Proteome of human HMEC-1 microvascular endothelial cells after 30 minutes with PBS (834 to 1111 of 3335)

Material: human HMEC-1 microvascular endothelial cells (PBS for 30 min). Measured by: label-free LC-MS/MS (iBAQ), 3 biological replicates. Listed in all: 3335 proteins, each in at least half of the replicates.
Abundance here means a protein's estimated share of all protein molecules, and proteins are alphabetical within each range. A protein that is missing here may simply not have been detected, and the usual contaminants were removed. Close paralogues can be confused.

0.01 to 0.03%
  ABHD14B, Putative protein-lysine deacylase ABHD14B [Q96IU4]
  ACO1, Cytoplasmic aconitate hydratase [P21399]
  ACOT9, Acyl-coenzyme A thioesterase 9, mitochondrial [Q9Y305]
  ADSL, Adenylosuccinate lyase [P30566]
  AIP, AH receptor-interacting protein [O00170]
  AKR1B1, Aldo-keto reductase family 1 member B1 [P15121]
  ALCAM, CD166 antigen [Q13740]
  ALDH18A1, Delta-1-pyrroline-5-carboxylate synthase [P54886]
  ALDH7A1, Alpha-aminoadipic semialdehyde dehydrogenase [P49419]
  ALDH9A1, 4-trimethylaminobutyraldehyde dehydrogenase [P49189]
  AP1M1, AP-1 complex subunit mu-1 [Q9BXS5]
  AP2A1, AP-2 complex subunit alpha-1 [O95782]
  AP2M1, AP-2 complex subunit mu [Q96CW1]
  APRT, Adenine phosphoribosyltransferase [P07741]
  ARF5, ADP-ribosylation factor 5 [P84085]
  ARHGAP1, Rho GTPase-activating protein 1 [Q07960]
  ARL3, ADP-ribosylation factor-like protein 3 [P36405]
  ARL8B, ADP-ribosylation factor-like protein 8B [Q9NVJ2]
  ARPC5L, Actin-related protein 2/3 complex subunit 5-like protein [Q9BPX5]
  ATP5ME, ATP synthase F(0) complex subunit e, mitochondrial [P56385]
  ATP6V1B2, V-type proton ATPase subunit B, brain isoform [P21281]
  ATP6V1F, V-type proton ATPase subunit F [Q16864]
  ATP6V1G1, V-type proton ATPase subunit G 1 [O75348]
  BAG2, BAG family molecular chaperone regulator 2 [O95816]
  BAG3, BAG family molecular chaperone regulator 3 [O95817]
  BLVRA, Biliverdin reductase A [P53004]
  BZW1, eIF5-mimic protein 2 [Q7L1Q6]
  C12orf57, Protein C10 [Q99622]
  CALU, Calumenin [O43852]
  CAPN1, Calpain-1 catalytic subunit [P07384]
  CARHSP1, Calcium-regulated heat-stable protein 1 [Q9Y2V2]
  CASP3, Caspase-3 [P42574]
  CAST, Calpastatin [P20810]
  CAVIN2, Caveolae-associated protein 2 [O95810]
  CBFB, Core-binding factor subunit beta [Q13951]
  CD81, CD81 antigen [P60033]
  CHORDC1, Cysteine and histidine-rich domain-containing protein 1 [Q9UHD1]
  CIAO2B, Cytosolic iron-sulfur assembly component 2B [Q9Y3D0]
  CKB, Creatine kinase B-type [P12277]
  CKS1B, Cyclin-dependent kinases regulatory subunit 1 [P61024]
  CKS2, Cyclin-dependent kinases regulatory subunit 2 [P33552]
  CLINT1, Clathrin interactor 1 [Q14677]
  CLNS1A, Methylosome subunit pICln [P54105]
  CNDP2, Cytosolic non-specific dipeptidase [Q96KP4]
  COPS2, COP9 signalosome complex subunit 2 [P61201]
  COPS3, COP9 signalosome complex subunit 3 [Q9UNS2]
  COPS4, COP9 signalosome complex subunit 4 [Q9BT78]
  COPS6, COP9 signalosome complex subunit 6 [Q7L5N1]
  COPS8, COP9 signalosome complex subunit 8 [Q99627]
  COX4I1, Cytochrome c oxidase subunit 4 isoform 1, mitochondrial [P13073]
  CRK, Adapter molecule crk [P46108]
  CSDE1, Cold shock domain-containing protein E1 [O75534]
  CTBP2, C-terminal-binding protein 2 [P56545]
  CTNNB1, Catenin beta-1 [P35222]
  CTNND1, Catenin delta-1 [O60716]
  CTPS1, CTP synthase 1 [P17812]
  CTSA, Lysosomal protective protein [P10619]
  CTSC, Dipeptidyl peptidase 1 [P53634]
  CTSZ, Cathepsin Z [Q9UBR2]
  CWC15, Spliceosome-associated protein CWC15 homolog [Q9P013]
  DAZAP1, DAZ-associated protein 1 [Q96EP5]
  DBI, Acyl-CoA-binding protein [P07108]
  DCTN6, Dynactin subunit 6 [O00399]
  DCTPP1, dCTP pyrophosphatase 1 [Q9H773]
  DDAH2, Putative hydrolase DDAH2 [O95865]
  DDB1, DNA damage-binding protein 1 [Q16531]
  DDX19A, ATP-dependent RNA helicase DDX19A [Q9NUU7]
  DEK, Protein DEK [P35659]
  DENR, Density-regulated protein [O43583]
  DFFA, DNA fragmentation factor subunit alpha [O00273]
  DHX15, ATP-dependent RNA helicase DHX15 [O43143]
  DNAJA2, DnaJ homolog subfamily A member 2 [O60884]
  DNAJC8, DnaJ homolog subfamily C member 8 [O75937]
  DNM2, Dynamin-2 [P50570]
  DNPH1, 5-hydroxymethyl-dUMP N-hydrolase [O43598]
  DR1, Protein Dr1 [Q01658]
  DUSP3, Dual specificity protein phosphatase 3 [P51452]
  DYNC1H1, Cytoplasmic dynein 1 heavy chain 1 [Q14204]
  DYNLRB1, Dynein light chain roadblock-type 1 [Q9NP97]
  DYNLT1, Dynein light chain Tctex-type 1 [P63172]
  ECI1, Enoyl-CoA delta isomerase 1, mitochondrial [P42126]
  EEF1E1, Eukaryotic translation elongation factor 1 epsilon-1 [O43324]
  EFTUD2, 116 kDa U5 small nuclear ribonucleoprotein component [Q15029]
  EIF3E, Eukaryotic translation initiation factor 3 subunit E [P60228]
  EIF4A3, Eukaryotic initiation factor 4A-III [P38919]
  EIF5, Eukaryotic translation initiation factor 5 [P55010]
  EMD, Emerin [P50402]
  ENAH, Protein enabled homolog [Q8N8S7]
  EPN1, Epsin-1 [Q9Y6I3]
  ESYT1, Extended synaptotagmin-1 [Q9BSJ8]
  EWSR1, RNA-binding protein EWS [Q01844]
  FAHD2A/FAHD2B, Oxaloacetate tautomerase FAHD2A, mitochondrial [Q96GK7]
  FAM50A, Protein FAM50A [Q14320]
  FARSB, Phenylalanine--tRNA ligase beta subunit [Q9NSD9]
  FBLIM1, Filamin-binding LIM protein 1 [Q8WUP2]
  FERMT2, Fermitin family homolog 2 [Q96AC1]
  FKBP10, Peptidyl-prolyl cis-trans isomerase FKBP10 [Q96AY3]
  FKBP5, Peptidyl-prolyl cis-trans isomerase FKBP5 [Q13451]
  FLOT1, Flotillin-1 [O75955]
  FLOT2, Flotillin-2 [Q14254]
  FUBP1, Far upstream element-binding protein 1 [Q96AE4]
  GABARAP/GABARAPL1, Gamma-aminobutyric acid receptor-associated protein [O95166]
  GCLM, Glutamate--cysteine ligase regulatory subunit [P48507]
  GDI1, Rab GDP dissociation inhibitor alpha [P31150]
  GFPT1, Glutamine--fructose-6-phosphate aminotransferase [isomerizing] 1 [Q06210]
  GGH, Gamma-glutamyl hydrolase [Q92820]
  GIPC1, PDZ domain-containing protein GIPC1 [O14908]
  GLIPR2, Golgi-associated plant pathogenesis-related protein 1 [Q9H4G4]
  GLS, Glutaminase kidney isoform, mitochondrial [O94925]
  GNB4, Guanine nucleotide-binding protein subunit beta-4 [Q9HAV0]
  GNG5, Guanine nucleotide-binding protein G(I)/G(S)/G(O) subunit gamma-5 [P63218]
  GNPDA1, Glucosamine-6-phosphate deaminase 1 [P46926]
  GORASP2, Golgi reassembly-stacking protein 2 [Q9H8Y8]
  GOT1, Aspartate aminotransferase, cytoplasmic [P17174]
  GPS1, COP9 signalosome complex subunit 1 [Q13098]
  GRB2, Growth factor receptor-bound protein 2 [P62993]
  GSR, Glutathione reductase, mitochondrial [P00390]
  GSS, Glutathione synthetase [P48637]
  H1-5, Histone H1.5 [P16401]
  H2AZ2/H2AZ1, Histone H2A.V [Q71UI9]
  HAT1, Histone acetyltransferase type B catalytic subunit [O14929]
  HDGF, Hepatoma-derived growth factor [P51858]
  HGS, Hepatocyte growth factor-regulated tyrosine kinase substrate [O14964]
  HIBADH, 3-hydroxyisobutyrate dehydrogenase, mitochondrial [P31937]
  HINT2, Adenosine 5'-monophosphoramidase HINT2 [Q9BX68]
  HLA-B, HLA class I histocompatibility antigen, B alpha chain [P01889]
  HMOX2, Heme oxygenase 2 [P30519]
  HNRNPA0, Heterogeneous nuclear ribonucleoprotein A0 [Q13151]
  HNRNPH2, Heterogeneous nuclear ribonucleoprotein H2 [P55795]
  HNRNPM, Heterogeneous nuclear ribonucleoprotein M [P52272]
  HNRNPUL2, Heterogeneous nuclear ribonucleoprotein U-like protein 2 [Q1KMD3]
  HSD17B12, Very-long-chain 3-oxoacyl-CoA reductase [Q53GQ0]
  IARS1, Isoleucine--tRNA ligase, cytoplasmic [P41252]
  IDH3A, Isocitrate dehydrogenase [NAD] subunit alpha, mitochondrial [P50213]
  IGF2BP2, Insulin-like growth factor 2 mRNA-binding protein 2 [Q9Y6M1]
  IGF2BP3, Insulin-like growth factor 2 mRNA-binding protein 3 [O00425]
  ILK, Scaffold protein ILK [Q13418]
  IPO7, Importin-7 [O95373]
  KCTD12, BTB/POZ domain-containing protein KCTD12 [Q96CX2]
  KGD4, Alpha-ketoglutarate dehydrogenase component 4 [P82909]
  KHDRBS1, KH domain-containing, RNA-binding, signal transduction-associated protein 1 [Q07666]
  KHSRP, Far upstream element-binding protein 2 [Q92945]
  KPNA3, Importin subunit alpha-4 [O00505]
  LAMP1, Lysosome-associated membrane glycoprotein 1 [P11279]
  LARS1, Leucine--tRNA ligase, cytoplasmic [Q9P2J5]
  LMAN2, Vesicular integral-membrane protein VIP36 [Q12907]
  LSM5, U6 snRNA-associated Sm-like protein LSm5 [Q9Y4Y9]
  LSM8, U6 snRNA-associated Sm-like protein LSm8 [O95777]
  LXN, Latexin [Q9BS40]
  MAGOHB, Protein mago nashi homolog 2 [Q96A72]
  MAP1B, Microtubule-associated protein 1B [P46821]
  MARS1, Methionine--tRNA ligase, cytoplasmic [P56192]
  MAT2A, S-adenosylmethionine synthase isoform type-2 [P31153]
  MAT2B, Methionine adenosyltransferase 2 subunit beta [Q9NZL9]
  MCM2, DNA replication licensing factor MCM2 [P49736]
  MCM3, DNA replication licensing factor MCM3 [P25205]
  MCM4, DNA replication licensing factor MCM4 [P33991]
  MCM7, DNA replication licensing factor MCM7 [P33993]
  MCTS1, Malignant T-cell-amplified sequence 1 [Q9ULC4]
  MIEN1, Migration and invasion enhancer 1 [Q9BRT3]
  MIX23, Protein MIX23 [Q4VC31]
  MOB4, MOB-like protein phocein [Q9Y3A3]
  MYG1, MYG1 exonuclease [Q9HB07]
  MYH10, Myosin-10 [P35580]
  MYOF, Myoferlin [Q9NZM1]
  NAA10, N-alpha-acetyltransferase 10 [P41227]
  NAE1, NEDD8-activating enzyme E1 regulatory subunit [Q13564]
  NAGK, N-acetyl-D-glucosamine kinase [Q9UJ70]
  NEK7, Serine/threonine-protein kinase Nek7 [Q8TDX7]
  NFU1, NFU1 iron-sulfur cluster scaffold homolog, mitochondrial [Q9UMS0]
  NHERF1, Na(+)/H(+) exchange regulatory cofactor NHE-RF1 [O14745]
  NMT1, Glycylpeptide N-tetradecanoyltransferase 1 [P30419]
  NONO, Non-POU domain-containing octamer-binding protein [Q15233]
  NPM3, Nucleoplasmin-3 [O75607]
  NQO1, NAD(P)H dehydrogenase [quinone] 1 [P15559]
  NRBP1, Nuclear receptor-binding protein [Q9UHY1]
  NSF, Vesicle-fusing ATPase [P46459]
  NUDCD2, NudC domain-containing protein 2 [Q8WVJ2]
  NUDT21, Cleavage and polyadenylation specificity factor subunit 5 [O43809]
  NUDT4, Diphosphoinositol polyphosphate phosphohydrolase 2 [Q9NZJ9]
  NXN, Nucleoredoxin [Q6DKJ4]
  OAT, Ornithine aminotransferase, mitochondrial [P04181]
  OCC1, Overexpressed in colon carcinoma 1 protein [Q8TAD7]
  OGDH, 2-oxoglutarate dehydrogenase complex component E1 [Q02218]
  OSTF1, Osteoclast-stimulating factor 1 [Q92882]
  P4HA1, Prolyl 4-hydroxylase subunit alpha-1 [P13674]
  P4HA2, Prolyl 4-hydroxylase subunit alpha-2 [O15460]
  PAFAH1B3, Platelet-activating factor acetylhydrolase IB subunit alpha1 [Q15102]
  PALM2AKAP2, PALM2-AKAP2 fusion protein [Q9Y2D5]
  PBK, Lymphokine-activated killer T-cell-originated protein kinase [Q96KB5]
  PDHA1, Pyruvate dehydrogenase E1 component subunit alpha, somatic form, mitochondrial [P08559]
  PDHB, Pyruvate dehydrogenase E1 component subunit beta, mitochondrial [P11177]
  PDLIM7, PDZ and LIM domain protein 7 [Q9NR12]
  PFDN6, Prefoldin subunit 6 [O15212]
  PFKL, ATP-dependent 6-phosphofructokinase, liver type [P17858]
  PFN2, Profilin-2 [P35080]
  PGM3, Phosphoacetylglucosamine mutase [O95394]
  PHB2, Prohibitin-2 [Q99623]
  PICALM, Phosphatidylinositol-binding clathrin assembly protein [Q13492]
  PPME1, Protein phosphatase methylesterase 1 [Q9Y570]
  PRKAR2A, cAMP-dependent protein kinase type II-alpha regulatory subunit [P13861]
  PRKCI, Protein kinase C iota type [P41743]
  PRKCSH, Glucosidase 2 subunit beta [P14314]
  PRMT5, Protein arginine N-methyltransferase 5 [O14744]
  PSAT1, Phosphoserine aminotransferase [Q9Y617]
  PSMD5, 26S proteasome non-ATPase regulatory subunit 5 [Q16401]
  PSMD8, 26S proteasome non-ATPase regulatory subunit 8 [P48556]
  PTGR1, Prostaglandin reductase 1 [Q14914]
  PVR, Poliovirus receptor [P15151]
  RAB21, Ras-related protein Rab-21 [Q9UL25]
  RAB32, Ras-related protein Rab-32 [Q13637]
  RAB35, Ras-related protein Rab-35 [Q15286]
  RALA, Ras-related protein Ral-A [P11233]
  RAP2B, Ras-related protein Rap-2b [P61225]
  RBM39, RNA-binding protein 39 [Q14498]
  RCC2, Protein RCC2 [Q9P258]
  REXO2, Oligoribonuclease, mitochondrial [Q9Y3B8]
  RHEB, GTP-binding protein Rheb [Q15382]
  RHOG, Rho-related GTP-binding protein RhoG [P84095]
  RPE, Ribulose-phosphate 3-epimerase [Q96AT9]
  RRAS, Ras-related protein R-Ras [P10301]
  RRAS2, Ras-related protein R-Ras2 [P62070]
  RRBP1, Ribosome-binding protein 1 [Q9P2E9]
  RRM2, Ribonucleoside-diphosphate reductase subunit M2 [P31350]
  RTRAF, RNA transcription, translation and transport factor protein [Q9Y224]
  SARS1, Serine--tRNA ligase, cytoplasmic [P49591]
  SCP2, Sterol carrier protein 2 [P22307]
  SDHA, Succinate dehydrogenase [ubiquinone] flavoprotein subunit, mitochondrial [P31040]
  SEC31A, Protein transport protein Sec31A [O94979]
  SEC61A1, Protein transport protein Sec61 subunit alpha isoform 1 [P61619]
  SEPTIN11, Septin-11 [Q9NVA2]
  SERPINB2, Plasminogen activator inhibitor 2 [P05120]
  SF3A1, Splicing factor 3A subunit 1 [Q15459]
  SF3B1, Splicing factor 3B subunit 1 [O75533]
  SF3B2, Splicing factor 3B subunit 2 [Q13435]
  SF3B3, Splicing factor 3B subunit 3 [Q15393]
  SF3B6, Splicing factor 3B subunit 6 [Q9Y3B4]
  SFPQ, Splicing factor, proline- and glutamine-rich [P23246]
  SH3GLB1, Endophilin-B1 [Q9Y371]
  SKIC8, Superkiller complex protein 8 [Q9GZS3]
  SKP1, S-phase kinase-associated protein 1 [P63208]
  SLC16A1, Monocarboxylate transporter 1 [P53985]
  SLC3A2, Amino acid transporter heavy chain SLC3A2 [P08195]
  SNX1, Sorting nexin-1 [Q13596]
  SNX6, Sorting nexin-6 [Q9UNH7]
  SPC24, Kinetochore protein Spc24 [Q8NBT2]
  SRRT, Serrate RNA effector molecule homolog [Q9BXP5]
  SRSF10, Serine/arginine-rich splicing factor 10 [O75494]
  STK24, Serine/threonine-protein kinase 24 [Q9Y6E0]
  STOML2, Stomatin-like protein 2, mitochondrial [Q9UJZ1]
  SYAP1, Synapse-associated protein 1 [Q96A49]
  TARDBP, TAR DNA-binding protein 43 [Q13148]
  TECR, Very-long-chain enoyl-CoA reductase [Q9NZ01]
  TGFBI, Transforming growth factor-beta-induced protein ig-h3 [Q15582]
  THRAP3, Thyroid hormone receptor-associated protein 3 [Q9Y2W1]
  TIGAR, Fructose-2,6-bisphosphatase TIGAR [Q9NQ88]
  TJP2, Tight junction protein 2 [Q9UDY2]
  TMED7, Transmembrane emp24 domain-containing protein 7 [Q9Y3B3]
  TMED9, Transmembrane emp24 domain-containing protein 9 [Q9BVK6]
  TMEM109, Voltage-gated monoatomic cation channel TMEM109 [Q9BVC6]
  TNPO1, Transportin-1 [Q92973]
  TOR1AIP2, Torsin-1A-interacting protein 2 [Q8NFQ8]
  TP53, Cellular tumor antigen p53 [P04637]
  TRAP1, Heat shock protein 75 kDa, mitochondrial [Q12931]
  UBA3, NEDD8-activating enzyme E1 catalytic subunit [Q8TBC4]
  UBE2G1, Ubiquitin-conjugating enzyme E2 G1 [P62253]
  UBE2K, Ubiquitin-conjugating enzyme E2 K [P61086]
  UCHL1, Ubiquitin carboxyl-terminal hydrolase isozyme L1 [P09936]
  UFC1, Ubiquitin-fold modifier-conjugating enzyme 1 [Q9Y3C8]
  UFD1, Ubiquitin recognition factor in ER-associated degradation protein 1 [Q92890]
  UPF1, Regulator of nonsense transcripts 1 [Q92900]
  VAPB, Vesicle-associated membrane protein-associated protein B/C [O95292]
  VPS26A, Vacuolar protein sorting-associated protein 26A [O75436]
  WDR77, Methylosome protein WDR77 [Q9BQA1]
  YAP1, Transcriptional coactivator YAP1 [P46937]
  YBX3, Y-box-binding protein 3 [P16989]
  YKT6, Synaptobrevin homolog YKT6 [O15498]
  ZNF185, Zinc finger protein 185 [O15231]